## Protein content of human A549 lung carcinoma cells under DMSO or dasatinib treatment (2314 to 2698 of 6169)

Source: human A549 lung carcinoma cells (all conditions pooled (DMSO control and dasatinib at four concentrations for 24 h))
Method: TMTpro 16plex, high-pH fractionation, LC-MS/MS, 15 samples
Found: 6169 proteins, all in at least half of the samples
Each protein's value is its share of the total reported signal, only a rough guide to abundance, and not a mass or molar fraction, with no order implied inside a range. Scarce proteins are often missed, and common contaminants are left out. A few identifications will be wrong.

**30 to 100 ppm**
AAAS – Aladin [Q9NRG9]
AAK1 – AP2-associated protein kinase 1 [Q2M2I8]
AAMP – Angio-associated migratory cell protein [Q13685]
ABCC4 – ATP-binding cassette sub-family C member 4 [O15439]
ACAA1 – 3-ketoacyl-CoA thiolase, peroxisomal [P09110]
ACAD9 – Complex I assembly factor ACAD9, mitochondrial [Q9H845]
ACBD3 – Golgi resident protein GCP60 [Q9H3P7]
ACOT13 – Acyl-coenzyme A thioesterase 13 [Q9NPJ3]
ACSL1 – Long-chain-fatty-acid--CoA ligase 1 [P33121]
ACTR1B – Beta-centractin [P42025]
AFG2A – ATPase family gene 2 protein homolog A [Q8NB90]
AGL – Glycogen debranching enzyme [P35573]
AGMAT – Guanidino acid hydrolase, mitochondrial [Q9BSE5]
AGO2 – Protein argonaute-2 [Q9UKV8]
AGRN – Agrin [O00468]
AK6 – Adenylate kinase isoenzyme 6 [Q9Y3D8]
AKAP8L – A-kinase anchor protein 8-like [Q9ULX6]
ALG5 – Dolichyl-phosphate beta-glucosyltransferase [Q9Y673]
APLP2 – Amyloid beta precursor like protein 2 [Q06481]
ARF6 – ADP-ribosylation factor 6 [P62330]
ARFGEF2 – Brefeldin A-inhibited guanine nucleotide-exchange protein 2 [Q9Y6D5]
ARHGAP35 – Rho GTPase-activating protein 35 [Q9NRY4]
ARL2 – ADP-ribosylation factor-like protein 2 [P36404]
ARL8B – ADP-ribosylation factor-like protein 8B [Q9NVJ2]
ASCC3 – Activating signal cointegrator 1 complex subunit 3 [Q8N3C0]
ASH2L – Set1/Ash2 histone methyltransferase complex subunit ASH2 [Q9UBL3]
ATG3 – Ubiquitin-like-conjugating enzyme ATG3 [Q9NT62]
ATP5F1E/ATP5F1EP2 – ATP synthase F(1) complex subunit epsilon, mitochondrial [P56381]
ATXN2 – Ataxin-2 [Q99700]
B3GAT3 – Galactosylgalactosylxylosylprotein 3-beta-glucuronosyltransferase 3 [O94766]
BAZ1A – Bromodomain adjacent to zinc finger domain protein 1A [Q9NRL2]
BCAM – Basal cell adhesion molecule [P50895]
BCAP29 – B-cell receptor-associated protein 29 [Q9UHQ4]
BCAS2 – Pre-mRNA-splicing factor SPF27 [O75934]
BIN1 – Myc box-dependent-interacting protein 1 [O00499]
BLM – RecQ-like DNA helicase BLM [P54132]
BPHL – Serine hydrolase BPHL [Q86WA6]
BRAT1 – Integrator complex assembly factor BRAT1 [Q6PJG6]
C11orf98 – Uncharacterized protein C11orf98 [E9PRG8]
C17orf75 – Protein Njmu-R1 [Q9HAS0]
CACNA2D1 – Voltage-dependent calcium channel subunit alpha-2/delta-1 [P54289]
CARD10 – Caspase recruitment domain-containing protein 10 [Q9BWT7]
CASP3 – Caspase-3 [P42574]
CAVIN2 – Caveolae-associated protein 2 [O95810]
CCDC88A – Girdin [Q3V6T2]
CD55 – Complement decay-accelerating factor [P08174]
CDK12 – Cyclin-dependent kinase 12 [Q9NYV4]
CEMIP2 – Cell surface hyaluronidase CEMIP2 [Q9UHN6]
CGGBP1 – CGG triplet repeat-binding protein 1 [Q9UFW8]
CHAMP1 – Chromosome alignment-maintaining phosphoprotein 1 [Q96JM3]
CHCHD6 – MICOS complex subunit MIC25 [Q9BRQ6]
CHD1L – Chromodomain-helicase-DNA-binding protein 1-like [Q86WJ1]
CHD8 – Chromodomain-helicase-DNA-binding protein 8 [Q9HCK8]
CHTOP – Chromatin target of PRMT1 protein [Q9Y3Y2]
CIAO2A – Cytosolic iron-sulfur assembly component 2A [Q9H5X1]
CIT – Citron Rho-interacting kinase [O14578]
CLEC16A – Protein CLEC16A [Q2KHT3]
CLNS1A – Methylosome subunit pICln [P54105]
CLPP – ATP-dependent Clp protease proteolytic subunit, mitochondrial [Q16740]
CMBL – Carboxymethylenebutenolidase homolog [Q96DG6]
CNOT10 – CCR4-NOT transcription complex subunit 10 [Q9H9A5]
CNPY3 – Protein canopy homolog 3 [Q9BT09]
COMMD2 – COMM domain-containing protein 2 [Q86X83]
COPG2 – Coatomer subunit gamma-2 [Q9UBF2]
COPZ1 – Coatomer subunit zeta-1 [P61923]
COX6B1 – Cytochrome c oxidase subunit 6B1 [P14854]
CPPED1 – Serine/threonine-protein phosphatase CPPED1 [Q9BRF8]
CPSF2 – Cleavage and polyadenylation specificity factor subunit 2 [Q9P2I0]
CRNKL1 – Crooked neck-like protein 1 [Q9BZJ0]
CTPS2 – CTP synthase 2 [Q9NRF8]
CUL4A – Cullin-4A [Q13619]
CUX1 – Homeobox protein cut-like 1 [P39880]
DAD1 – Dolichyl-diphosphooligosaccharide--protein glycosyltransferase subunit DAD1 [P61803]
DBR1 – Lariat debranching enzyme [Q9UK59]
DCAF13 – DDB1- and CUL4-associated factor 13 [Q9NV06]
DCTD – Deoxycytidylate deaminase [P32321]
DCTN3 – Dynactin subunit 3 [O75935]
DCXR – L-xylulose reductase [Q7Z4W1]
DDX39A – ATP-dependent RNA helicase DDX39A [O00148]
DDX50 – ATP-dependent RNA helicase DDX50 [Q9BQ39]
DDX56 – Probable ATP-dependent RNA helicase DDX56 [Q9NY93]
DHFR – Dihydrofolate reductase [P00374]
DIS3L2 – DIS3-like exonuclease 2 [Q8IYB7]
DNAJB12 – DnaJ homolog subfamily B member 12 [Q9NXW2]
DNAJB4 – DnaJ homolog subfamily B member 4 [Q9UDY4]
DNAJC1 – DnaJ homolog subfamily C member 1 [Q96KC8]
DNAJC3 – DnaJ homolog subfamily C member 3 [Q13217]
DNPEP – Aspartyl aminopeptidase [Q9ULA0]
DOCK10 – Dedicator of cytokinesis protein 10 [Q96BY6]
DPH5 – Diphthine methyl ester synthase [Q9H2P9]
EEF1E1 – Eukaryotic translation elongation factor 1 epsilon-1 [O43324]
EHBP1L1 – EH domain-binding protein 1-like protein 1 [Q8N3D4]
EIF4A2 – Eukaryotic initiation factor 4A-II [Q14240]
EIF4E2 – Eukaryotic translation initiation factor 4E type 2 [O60573]
EIF4G3 – Eukaryotic translation initiation factor 4 gamma 3 [O43432]
EIPR1 – EARP and GARP complex-interacting protein 1 [Q53HC9]
EMC4 – ER membrane protein complex subunit 4 [Q5J8M3]
EPDR1 – Mammalian ependymin-related protein 1 [Q9UM22]
EPN1 – Epsin-1 [Q9Y6I3]
ERAL1 – GTPase Era, mitochondrial [O75616]
ERGIC3 – Endoplasmic reticulum-Golgi intermediate compartment protein 3 [Q9Y282]
ERLEC1 – Endoplasmic reticulum lectin 1 [Q96DZ1]
EXOC8 – Exocyst complex component 8 [Q8IYI6]
EXOSC2 – Exosome complex component RRP4 [Q13868]
F11R – Junctional adhesion molecule A [Q9Y624]
FAF1 – FAS-associated factor 1 [Q9UNN5]
FAM91A1 – Protein FAM91A1 [Q658Y4]
FAM98B – Protein FAM98B [Q52LJ0]
FASTKD2 – FAST kinase domain-containing protein 2, mitochondrial [Q9NYY8]
FAT1 – Protocadherin Fat 1 [Q14517]
FDFT1 – Squalene synthase [P37268]
FLAD1 – FAD synthase [Q8NFF5]
FLYWCH2 – FLYWCH family member 2 [Q96CP2]
FMNL1 – Formin-like protein 1 [O95466]
FNTA – Protein farnesyltransferase/geranylgeranyltransferase type-1 subunit alpha [P49354]
FOCAD – Focadhesin [Q5VW36]
GADD45GIP1 – Large ribosomal subunit protein mL64 [Q8TAE8]
GALNT1 – Polypeptide N-acetylgalactosaminyltransferase 1 [Q10472]
GCC2 – GRIP and coiled-coil domain-containing protein 2 [Q8IWJ2]
GFUS – GDP-L-fucose synthase [Q13630]
GHITM – Growth hormone-inducible transmembrane protein [Q9H3K2]
GINS4 – DNA replication complex GINS protein SLD5 [Q9BRT9]
GLRX – Glutaredoxin-1 [P35754]
GMPR2 – GMP reductase 2 [Q9P2T1]
GNE – Bifunctional UDP-N-acetylglucosamine 2-epimerase/N-acetylmannosamine kinase [Q9Y223]
GNL1 – Guanine nucleotide-binding protein-like 1 [P36915]
GOLGA1 – Golgin subfamily A member 1 [Q92805]
GOLM2 – Protein GOLM2 [Q6P4E1]
GOLPH3 – Golgi phosphoprotein 3 [Q9H4A6]
GORASP2 – Golgi reassembly-stacking protein 2 [Q9H8Y8]
GOSR1 – Golgi SNAP receptor complex member 1 [O95249]
GPATCH4 – G patch domain-containing protein 4 [Q5T3I0]
GPX8 – Probable glutathione peroxidase 8 [Q8TED1]
GRHPR – Glyoxylate reductase/hydroxypyruvate reductase [Q9UBQ7]
GYS1 – Glycogen [starch] synthase, muscle [P13807]
H2AZ2/H2AZ1 – Histone H2A.V [Q71UI9]
H3-3A – Histone H3.3 [P84243]
HACD2 – Very-long-chain (3R)-3-hydroxyacyl-CoA dehydratase 2 [Q6Y1H2]
HACL1 – 2-hydroxyacyl-CoA lyase 1 [Q9UJ83]
HAGH – Hydroxyacylglutathione hydrolase, mitochondrial [Q16775]
HDAC2 – Histone deacetylase 2 [Q92769]
HIBADH – 3-hydroxyisobutyrate dehydrogenase, mitochondrial [P31937]
HMGA2 – High mobility group protein HMGI-C [P52926]
HMGCL – Hydroxymethylglutaryl-CoA lyase, mitochondrial [P35914]
HNRNPH2 – Heterogeneous nuclear ribonucleoprotein H2 [P55795]
HTRA1 – Serine protease HTRA1 [Q92743]
IGF1R – Insulin-like growth factor 1 receptor [P08069]
INTS9 – Integrator complex subunit 9 [Q9NV88]
IRF2BP1 – Interferon regulatory factor 2-binding protein 1 [Q8IU81]
IRS2 – Insulin receptor substrate 2 [Q9Y4H2]
ISCU – Iron-sulfur cluster assembly enzyme ISCU [Q9H1K1]
ISOC1 – Isochorismatase domain-containing protein 1 [Q96CN7]
ISYNA1 – Inositol-3-phosphate synthase 1 [Q9NPH2]
ITPRIP – Inositol 1,4,5-trisphosphate receptor-interacting protein [Q8IWB1]
KDM1A – Lysine-specific histone demethylase 1A [O60341]
LACTB – Serine beta-lactamase-like protein LACTB, mitochondrial [P83111]
LARP4B – La-related protein 4B [Q92615]
LCLAT1 – Lysocardiolipin acyltransferase 1 [Q6UWP7]
LIMA1 – LIM domain and actin-binding protein 1 [Q9UHB6]
LIMD1 – LIM domain-containing protein 1 [Q9UGP4]
LIN7C – Protein lin-7 homolog C [Q9NUP9]
LPCAT1 – Lysophosphatidylcholine acyltransferase 1 [Q8NF37]
LPIN1 – Phosphatidate phosphatase LPIN1 [Q14693]
LRRFIP2 – Leucine-rich repeat flightless-interacting protein 2 [Q9Y608]
LSM4 – U6 snRNA-associated Sm-like protein LSm4 [Q9Y4Z0]
LXN – Latexin [Q9BS40]
LYPLA2 – Acyl-protein thioesterase 2 [O95372]
MAD2L1 – Mitotic spindle assembly checkpoint protein MAD2A [Q13257]
MAIP1 – m-AAA protease-interacting protein 1, mitochondrial [Q8WWC4]
MAK16 – Protein MAK16 homolog [Q9BXY0]
MANF – Mesencephalic astrocyte-derived neurotrophic factor [P55145]
MAP2K2 – Dual specificity mitogen-activated protein kinase kinase 2 [P36507]
MAP7D1 – MAP7 domain-containing protein 1 [Q3KQU3]
MARCHF5 – E3 ubiquitin-protein ligase MARCHF5 [Q9NX47]
MBD2 – Methyl-CpG-binding domain protein 2 [Q9UBB5]
MCMBP – Mini-chromosome maintenance complex-binding protein [Q9BTE3]
MEPCE – 7SK snRNA methylphosphate capping enzyme [Q7L2J0]
METTL13 – eEF1A lysine and N-terminal methyltransferase [Q8N6R0]
MGLL – Monoglyceride lipase [Q99685]
MGME1 – Mitochondrial genome maintenance exonuclease 1 [Q9BQP7]
MGST1 – Microsomal glutathione S-transferase 1 [P10620]
MICOS10 – MICOS complex subunit MIC10 [Q5TGZ0]
MIPEP – Mitochondrial intermediate peptidase [Q99797]
MKRN2 – E3 ubiquitin-protein ligase makorin-2 [Q9H000]
MLPH – Melanophilin [Q9BV36]
MPDZ – Multiple PDZ domain protein [O75970]
MPG – DNA-3-methyladenine glycosylase [P29372]
MPHOSPH6 – M-phase phosphoprotein 6 [Q99547]
MRI1 – Methylthioribose-1-phosphate isomerase [Q9BV20]
MRPL10 – Large ribosomal subunit protein uL10m [Q7Z7H8]
MRPL17 – Large ribosomal subunit protein bL17m [Q9NRX2]
MRPL30 – Large ribosomal subunit protein uL30m [Q8TCC3]
MRPL48 – Large ribosomal subunit protein mL48 [Q96GC5]
MRPL57 – Large ribosomal subunit protein mL63 [Q9BQC6]
MRPS28 – Small ribosomal subunit protein bS1m [Q9Y2Q9]
MRPS33 – Small ribosomal subunit protein mS33 [Q9Y291]
MRPS5 – Small ribosomal subunit protein uS5m [P82675]
MTCH1 – Mitochondrial carrier homolog 1 [Q9NZJ7]
MYADM – Myeloid-associated differentiation marker [Q96S97]
NAA20 – N-alpha-acetyltransferase 20 [P61599]
NAA35 – N-alpha-acetyltransferase 35, NatC auxiliary subunit [Q5VZE5]
NAPG – Gamma-soluble NSF attachment protein [Q99747]
NBAS – NBAS subunit of NRZ tethering complex [A2RRP1]
NCBP3 – Nuclear cap-binding protein subunit 3 [Q53F19]
NDUFA6 – NADH dehydrogenase [ubiquinone] 1 alpha subcomplex subunit 6 [P56556]
NDUFB11 – NADH dehydrogenase [ubiquinone] 1 beta subcomplex subunit 11, mitochondrial [Q9NX14]
NDUFB6 – NADH dehydrogenase [ubiquinone] 1 beta subcomplex subunit 6 [O95139]
NDUFS5 – NADH dehydrogenase [ubiquinone] iron-sulfur protein 5 [O43920]
NEDD4 – E3 ubiquitin-protein ligase NEDD4 [P46934]
NFXL1 – NF-X1-type zinc finger protein NFXL1 [Q6ZNB6]
NIT1 – Deaminated glutathione amidase [Q86X76]
NLE1 – Notchless protein homolog 1 [Q9NVX2]
NMD3 – 60S ribosomal export protein NMD3 [Q96D46]
NME3 – Nucleoside diphosphate kinase 3 [Q13232]
NOC4L – Nucleolar complex protein 4 homolog [Q9BVI4]
NSA2 – Ribosome biogenesis protein NSA2 homolog [O95478]
NSMCE3 – Non-structural maintenance of chromosomes element 3 homolog [Q96MG7]
NUDT1 – Oxidized purine nucleoside triphosphate hydrolase [P36639]
NUMBL – Numb-like protein [Q9Y6R0]
NUP35 – Nucleoporin NUP35 [Q8NFH5]
NXN – Nucleoredoxin [Q6DKJ4]
ORC2 – Origin recognition complex subunit 2 [Q13416]
OS9 – Protein OS-9 [Q13438]
OXSR1 – Serine/threonine-protein kinase OSR1 [O95747]
P3H1 – Prolyl 3-hydroxylase 1 [Q32P28]
PAFAH1B2 – Platelet-activating factor acetylhydrolase IB subunit alpha2 [P68402]
PARD3 – Partitioning defective 3 homolog [Q8TEW0]
PCF11 – Pre-mRNA cleavage complex 2 protein Pcf11 [O94913]
PCLAF – PCNA-associated factor [Q15004]
PDPR – Pyruvate dehydrogenase phosphatase regulatory subunit, mitochondrial [Q8NCN5]
PELO – Protein pelota homolog [Q9BRX2]
PHIP – PH-interacting protein [Q8WWQ0]
PHKB – Phosphorylase b kinase regulatory subunit beta [Q93100]
PIK3C2A – Phosphatidylinositol 4-phosphate 3-kinase C2 domain-containing subunit alpha [O00443]
PLD3 – 5'-3' exonuclease PLD3 [Q8IV08]
PLOD1 – Procollagen-lysine,2-oxoglutarate 5-dioxygenase 1 [Q02809]
PMVK – Phosphomevalonate kinase [Q15126]
PODXL – Podocalyxin [O00592]
POLE3 – DNA polymerase epsilon subunit 3 [Q9NRF9]
POLR1B – DNA-directed RNA polymerase I subunit RPA2 [Q9H9Y6]
POLR2H – DNA-directed RNA polymerases I, II, and III subunit RPABC3 [P52434]
POLR3B – DNA-directed RNA polymerase III subunit RPC2 [Q9NW08]
POP1 – Ribonucleases P/MRP protein subunit POP1 [Q99575]
PPFIBP1 – Liprin-beta-1 [Q86W92]
PPIL3 – Peptidyl-prolyl cis-trans isomerase-like 3 [Q9H2H8]
PPP1R14A – Protein phosphatase 1 regulatory subunit 14A [Q96A00]
PPP1R8 – Nuclear inhibitor of protein phosphatase 1 [Q12972]
PPP6R3 – Serine/threonine-protein phosphatase 6 regulatory subunit 3 [Q5H9R7]
PPT1 – Palmitoyl-protein thioesterase 1 [P50897]
PPWD1 – Peptidylprolyl isomerase domain and WD repeat-containing protein 1 [Q96BP3]
PREB – Guanine nucleotide-exchange factor SEC12 [Q9HCU5]
PREPL – Prolyl endopeptidase-like [Q4J6C6]
PRIM1 – DNA primase small subunit [P49642]
PRIM2 – DNA primase large subunit [P49643]
PRKCI – Protein kinase C iota type [P41743]
PRP4K – Serine/threonine-protein kinase PRP4 homolog [Q13523]
PRPF38A – Pre-mRNA-splicing factor 38A [Q8NAV1]
PSMB2 – Proteasome subunit beta type-2 [P49721]
PSME3IP1 – PSME3-interacting protein [Q9GZU8]
PTP4A2 – Protein tyrosine phosphatase type IVA 2 [Q12974]
PTPN1 – Tyrosine-protein phosphatase non-receptor type 1 [P18031]
PTPN6 – Tyrosine-protein phosphatase non-receptor type 6 [P29350]
PTRHD1 – Putative peptidyl-tRNA hydrolase PTRHD1 [Q6GMV3]
PURB – Transcriptional regulator protein Pur-beta [Q96QR8]
QKI – KH domain-containing RNA-binding protein QKI [Q96PU8]
RAB27B – Ras-related protein Rab-27B [O00194]
RAB4A – Ras-related protein Rab-4A [P20338]
RABGGTB – Geranylgeranyl transferase type-2 subunit beta [P53611]
RABL6 – Rab-like protein 6 [Q3YEC7]
RACGAP1 – Rac GTPase-activating protein 1 [Q9H0H5]
RANBP9 – Ran-binding protein 9 [Q96S59]
RBBP4 – Histone-binding protein RBBP4 [Q09028]
RBM12B – RNA-binding protein 12B [Q8IXT5]
RBM15 – RNA-binding protein 15 [Q96T37]
RBM34 – RNA-binding protein 34 [P42696]
RBPMS – RNA-binding protein with multiple splicing [Q93062]
RBX1 – E3 ubiquitin-protein ligase RBX1 [P62877]
RELCH – RAB11-binding protein RELCH [Q9P260]
REXO4 – RNA exonuclease 4 [Q9GZR2]
RFC5 – Replication factor C subunit 5 [P40937]
RFK – Riboflavin kinase [Q969G6]
RFT1 – Man(5)GlcNAc(2)-PP-dolichol translocation protein RFT1 [Q96AA3]
RHOG – Rho-related GTP-binding protein RhoG [P84095]
RIDA – 2-iminobutanoate/2-iminopropanoate deaminase [P52758]
RIMOC1 – RAB7A-interacting MON1-CCZ1 complex subunit 1 [A6NDU8]
RLIG1 – RNA ligase 1 [Q8N999]
RNF14 – E3 ubiquitin-protein ligase RNF14 [Q9UBS8]
RPA3 – Replication protein A 14 kDa subunit [P35244]
RPS15 – Small ribosomal subunit protein uS19 [P62841]
RRAS2 – Ras-related protein R-Ras2 [P62070]
RRM2B – Ribonucleoside-diphosphate reductase subunit M2 B [Q7LG56]
RRP1 – Ribosomal RNA processing protein 1 homolog A [P56182]
RRP15 – RRP15-like protein [Q9Y3B9]
RRP36 – Ribosomal RNA processing protein 36 homolog [Q96EU6]
RUSF1 – RUS family member 1 [Q96GQ5]
SACM1L – Phosphatidylinositol-3-phosphatase SAC1 [Q9NTJ5]
SCAF11 – Protein SCAF11 [Q99590]
SCAF8 – SR-related and CTD-associated factor 8 [Q9UPN6]
SCAMP2 – Secretory carrier-associated membrane protein 2 [O15127]
SCARB2 – Lysosome membrane protein 2 [Q14108]
SCO1 – Protein SCO1 homolog, mitochondrial [O75880]
SCYL2 – SCY1-like protein 2 [Q6P3W7]
SEC16A – Protein transport protein Sec16A [O15027]
SEC24D – Protein transport protein Sec24D [O94855]
SEPTIN8 – Septin-8 [Q92599]
SETD7 – Histone-lysine N-methyltransferase SETD7 [Q8WTS6]
SF3B4 – Splicing factor 3B subunit 4 [Q15427]
SH3GLB2 – Endophilin-B2 [Q9NR46]
SHC1 – SHC-transforming protein 1 [P29353]
SIRPA/SIRPB1 – Tyrosine-protein phosphatase non-receptor type substrate 1 [P78324]
SKIC2 – Superkiller complex protein 2 [Q15477]
SLC25A12 – Electrogenic aspartate/glutamate antiporter SLC25A12, mitochondrial [O75746]
SLC27A2 – Long-chain fatty acid transport protein 2 [O14975]
SLC30A1 – Proton-coupled zinc antiporter SLC30A1 [Q9Y6M5]
SLU7 – Pre-mRNA-splicing factor SLU7 [O95391]
SMAD4 – Mothers against decapentaplegic homolog 4 [Q13485]
SMC5 – Structural maintenance of chromosomes protein 5 [Q8IY18]
SMPD4 – Sphingomyelin phosphodiesterase 4 [Q9NXE4]
SNRPC – U1 small nuclear ribonucleoprotein C [P09234]
SNX27 – Sorting nexin-27 [Q96L92]
SOAT1 – Sterol O-acyltransferase 1 [P35610]
SPG21 – Maspardin [Q9NZD8]
SPPL2A – Signal peptide peptidase-like 2A [Q8TCT8]
SPTLC2 – Serine palmitoyltransferase 2 [O15270]
SQLE – Squalene monooxygenase [Q14534]
SRPK2 – SRSF protein kinase 2 [P78362]
SSR4 – Translocon-associated protein subunit delta [P51571]
STK10 – Serine/threonine-protein kinase 10 [O94804]
STX5 – Syntaxin-5 [Q13190]
STXBP2 – Syntaxin-binding protein 2 [Q15833]
SUN1 – SUN domain-containing protein 1 [O94901]
SUPV3L1 – ATP-dependent RNA helicase SUPV3L1, mitochondrial [Q8IYB8]
SYNRG – Synergin gamma [Q9UMZ2]
TAF10 – Transcription initiation factor TFIID subunit 10 [Q12962]
TAOK1 – Serine/threonine-protein kinase TAO1 [Q7L7X3]
TAP2 – Antigen peptide transporter 2 [Q03519]
TBC1D10B – TBC1 domain family member 10B [Q4KMP7]
TESC – Calcineurin B homologous protein 3 [Q96BS2]
THADA – tRNA (32-2'-O)-methyltransferase regulator THADA [Q6YHU6]
THOC6 – THO complex subunit 6 [Q86W42]
TK1 – Thymidine kinase, cytosolic [P04183]
TKFC – Triokinase/FMN cyclase [Q3LXA3]
TLE1 – Transducin-like enhancer protein 1 [Q04724]
TMA16 – Translation machinery-associated protein 16 [Q96EY4]
TMEM43 – Transmembrane protein 43 [Q9BTV4]
TMF1 – TATA element modulatory factor [P82094]
TMT1B – Thiol S-methyltransferase TMT1B [Q6UX53]
TOMM20 – Mitochondrial import receptor subunit TOM20 homolog [Q15388]
TOMM34 – Mitochondrial import receptor subunit TOM34 [Q15785]
TOMM5 – Mitochondrial import receptor subunit TOM5 homolog [Q8N4H5]
TOR1A – Torsin-1A [O14656]
TOR1AIP2 – Torsin-1A-interacting protein 2 [Q8NFQ8]
TRAPPC3 – Trafficking protein particle complex subunit 3 [O43617]
TRIP11 – Thyroid receptor-interacting protein 11 [Q15643]
TRMT1L – tRNA (guanine(27)-N(2))-dimethyltransferase [Q7Z2T5]
TRMT61A – tRNA (adenine(58)-N(1))-methyltransferase catalytic subunit TRMT61A [Q96FX7]
TRRAP – Transformation/transcription domain-associated protein [Q9Y4A5]
TTC27 – Tetratricopeptide repeat protein 27 [Q6P3X3]
TTC4 – Tetratricopeptide repeat protein 4 [O95801]
TTC9C – Tetratricopeptide repeat protein 9C [Q8N5M4]
TTLL12 – Tubulin--tyrosine ligase-like protein 12 [Q14166]
UACA – Uveal autoantigen with coiled-coil domains and ankyrin repeats [Q9BZF9]
UBASH3B – Ubiquitin-associated and SH3 domain-containing protein B [Q8TF42]
UBE2D2 – Ubiquitin-conjugating enzyme E2 D2 [P62837]
UBE3A – Ubiquitin-protein ligase E3A [Q05086]
UBQLN2 – Ubiquilin-2 [Q9UHD9]
UPP1 – Uridine phosphorylase 1 [Q16831]
UROD – Uroporphyrinogen decarboxylase [P06132]
USP47 – Ubiquitin carboxyl-terminal hydrolase 47 [Q96K76]
UTP18 – U3 small nucleolar RNA-associated protein 18 homolog [Q9Y5J1]
VAC14 – Protein VAC14 homolog [Q08AM6]
VKORC1L1 – Vitamin K epoxide reductase complex subunit 1-like protein 1 [Q8N0U8]
VPS25 – Vacuolar protein-sorting-associated protein 25 [Q9BRG1]
VPS33A – Vacuolar protein sorting-associated protein 33A [Q96AX1]
VPS52 – Vacuolar protein sorting-associated protein 52 homolog [Q8N1B4]
WDR11 – WD repeat-containing protein 11 [Q9BZH6]
WDR36 – WD repeat-containing protein 36 [Q8NI36]
WDR4 – tRNA (guanine-N(7)-)-methyltransferase non-catalytic subunit WDR4 [P57081]
WDR5 – WD repeat-containing protein 5 [P61964]
XAB2 – Pre-mRNA-splicing factor SYF1 [Q9HCS7]
XRCC4 – DNA repair protein XRCC4 [Q13426]
YME1L1 – ATP-dependent zinc metalloprotease YME1L1 [Q96TA2]
ZC3H13 – Zinc finger CCCH domain-containing protein 13 [Q5T200]
ZC3H4 – Zinc finger CCCH domain-containing protein 4 [Q9UPT8]
ZZEF1 – Zinc finger ZZ-type and EF-hand domain-containing protein 1 [O43149]